== MYO18B – myosin XVIIIB, Sus scrofa ==

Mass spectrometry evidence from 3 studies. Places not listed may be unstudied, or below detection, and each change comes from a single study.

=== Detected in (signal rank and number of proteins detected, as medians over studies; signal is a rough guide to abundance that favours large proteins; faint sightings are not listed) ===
skeletal muscle — no. 930 of 3000 (1 study)
left ventricle — no. 1600 of 5000 (1 study)
right ventricle — no. 1800 of 5000 (1 study)
right atrium — no. 2000 of 5200 (1 study)
longissimus dorsi muscle — no. 2200 of 5100 (1 study)
left atrium — no. 2300 of 5200 (1 study)